Isovaleryl-CoA dehydrogenase, mitochondrial (Ivd), Rattus norvegicus

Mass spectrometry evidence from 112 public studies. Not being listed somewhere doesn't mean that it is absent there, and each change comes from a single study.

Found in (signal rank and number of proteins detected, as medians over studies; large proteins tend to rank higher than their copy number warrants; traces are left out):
kidney tubules; no. 110 of 5900 (1 study)
left ventricle; no. 160 of 5400 (1 study)
glomerulus; no. 180 of 6200 (1 study)
right ventricle; no. 130 of 3200 (2 studies, 120 to 140)
left atrium; no. 200 of 5600 (1 study)
right atrium; no. 210 of 5700 (1 study)
liver; no. 180 of 3000 (14 studies, middle half 140 to 320)
heart left ventricle; no. 190 of 3000 (6 studies, 100 to 270)
primary hepatocytes; no. 170 of 2200 (1 study)
heart; no. 190 of 2100 (14 studies, middle half 160 to 200)
kidney; no. 280 of 4000 (6 studies, 130 to 330)
atrial cardiomyocytes; no. 310 of 4400 (1 study)
Sertoli cells; no. 350 of 4400 (1 study)
lateral septum; no. 330 of 3800 (1 study)
heart ventricle; no. 260 of 2100 (1 study)
liver microtissues; no. 170 of 880 (1 study)
R28 cells; no. 380 of 4200 (1 study)
INS-1E cells; no. 540 of 6300 (2 studies, 420 to 660)
INS-1 cells; no. 480 of 5000 (1 study)
muscle; no. 270 of 1400 (1 study)
skeletal muscle; no. 360 of 2600 (2 studies, 280 to 430)
bone marrow mesenchymal stromal cells; no. 640 of 7300 (1 study)
tibialis anterior muscle; no. 200 of 640 (1 study)
cardiomyocytes; no. 480 of 3500 (4 studies, 230 to 780)
medial amygdala; no. 570 of 4500 (1 study)
lung; no. 620 of 5100 (3 studies, 490 to 730)
cultured neuronal cells; no. 690 of 6300 (1 study)
trigeminal ganglion; no. 610 of 4800 (1 study)
spinal cord; no. 660 of 5500 (4 studies, 520 to 1400)
plantaris muscle; no. 320 of 1100 (1 study)
cochlea; no. 440 of 2000 (1 study)
medial prefrontal cortex; no. 660 of 4500 (1 study)
cerebellar white matter; no. 680 of 4900 (1 study)
prostate; no. 630 of 3900 (1 study)
colon; no. 430 of 1800 (1 study)
NR8383 cells; no. 790 of 6000 (1 study)
hippocampus; no. 670 of 4200 (10 studies, middle half 590 to 800)
cerebellum molecular layer; no. 740 of 5100 (1 study)
submandibular gland; no. 720 of 4700 (1 study)
nucleus accumbens; no. 820 of 5900 (2 studies, 640 to 1000)
retina; no. 300 of 690 (1 study)
neocortex; no. 670 of 3300 (1 study)
neurointermediate lobe of pituitary; no. 1100 of 7400 (2 studies, 940 to 1300)
primitive heart tube; no. 1200 of 7100 (1 study)
INS-1 832/13 cells; no. 790 of 3200 (1 study)
thymus; no. 860 of 3800 (1 study)
ependymal cells; no. 470 of 1100 (1 study)
heart primordium; no. 1200 of 7200 (1 study)
brain; no. 820 of 3200 (9 studies, middle half 790 to 910)
frontal cortex; no. 1100 of 5800 (2 studies, 1000 to 1200)
visual cortex; no. 660 of 1900 (1 study)
testis; no. 860 of 3000 (4 studies, 83 to 990)
oligodendrocyte precursor cells; no. 920 of 3400 (1 study)
cortical neurons; no. 960 of 3300 (2 studies, 830 to 1100)
spermatocytes; no. 1100 of 4300 (1 study)
ovary; no. 860 of 2400 (1 study)
spleen; no. 910 of 2600 (1 study)
RCS cells; no. 1000 of 3400 (1 study)
cardiomyocyte-neuron co-culture; no. 940 of 2500 (1 study)
spinal dorsal horn; no. 800 of 1700 (1 study)
cardiac fibroblasts; no. 1000 of 2800 (1 study)
bronchoalveolar lavage fluid; no. 670 of 1100 (1 study)
cerebral cortex; no. 1300 of 3900 (1 study)
PC12 cells; no. 1500 of 3700 (2 studies, 880 to 2200)
spermatids; no. 1600 of 4200 (1 study)
astrocytes; no. 2400 of 3700 (1 study)

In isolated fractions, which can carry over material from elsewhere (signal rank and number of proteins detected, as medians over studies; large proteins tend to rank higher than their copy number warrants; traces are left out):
INS-1E cells, membranes; no. 270 of 9300 (1 study)
right ventricle, mitochondria; no. 210 of 2500 (1 study)
juxtamedullary renal cortex, depleted of abundant proteins; no. 180 of 1500 (1 study)
outer renal cortex, depleted of abundant proteins; no. 180 of 1500 (1 study)
hippocampus, synaptosomes; no. 280 of 2100 (1 study)
heart, mitochondria; no. 180 of 790 (1 study)
cardiomyocytes, membranes and myofilaments; no. 260 of 1500 (1 study)
hippocampus, synaptoneurosomes; no. 420 of 3800 (1 study)
frontal cortex, synaptosomes; no. 830 of 6700 (1 study)
cultured neurons, membranes; no. 580 of 2300 (1 study)
INS-1E cells, nucleus; no. 1700 of 9300 (1 study)

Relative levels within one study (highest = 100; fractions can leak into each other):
right ventricle 100, left ventricle 94, left atrium 48, right atrium 44
heart 100, liver 60, skeletal muscle 45, kidney 45, down to spleen 7
kidney 100, skeletal muscle 43, lung 24, testis 17
fractions of INS-1E cells: membranes 100, whole 38, nucleus 15, cytoplasm 1

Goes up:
ventricular heart tissue of 3-week-old rats | Rbm20 knockout vs wild type | 1.6x (n=8)
membrane-enriched fraction of rat L6 myoblast cell line differentiated into myotubes | 3 days of differentiation vs undifferentiated myoblasts | 1.4x (n=3)
membrane-enriched fraction of rat L6 myoblast cell line differentiated into myotubes | 7-day myotubes vs undifferentiated myoblasts | 2.2x (n=3)
rat RCS chondrosarcoma cells | Torin1 vs untreated, Tex264 knockout | 2.1x (n=4)

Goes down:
heart tissue of rats | myocardial infarction vs sham operation, 15 days after operation | 1.5x (n=3)

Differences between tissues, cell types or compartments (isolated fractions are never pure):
Rattus norvegicus | brain vs liver | 2.3x lower (n=3)
Rattus norvegicus | cardiac fibroblasts vs cardiomyocytes | 2x lower (n=3)
Rattus norvegicus INS-1E cells | cytoplasm vs total lysate | 38x lower (n=3)
Rattus norvegicus INS-1E cells | membrane fraction vs total lysate | 2.2x higher (n=3)
Rattus norvegicus INS-1E cells | nucleus vs total lysate | 2.6x lower (n=3)
Rattus norvegicus | kidney vs lung | 4.6x higher (n=8, technical repeats)
Rattus norvegicus | tubules vs glomeruli, after ex vivo perifusion | 1.6x higher (n=3)
heart tissue of rats | left atrium vs left ventricle | 2x lower (n=3)
Rattus norvegicus | liver vs brain | 4.1x higher (n=8, technical repeats)
Rattus norvegicus | lung vs kidney | 4.4x lower (n=4)
heart tissue of rats | right atrium vs right ventricle | 2.3x lower (n=3)
Rattus norvegicus | leg muscle vs kidney | 2.1x lower (n=4)
Rattus norvegicus | testis vs liver, both fresh frozen | 4.3x lower (n=4)
Rattus norvegicus | testis vs kidney | 5.7x lower (n=4)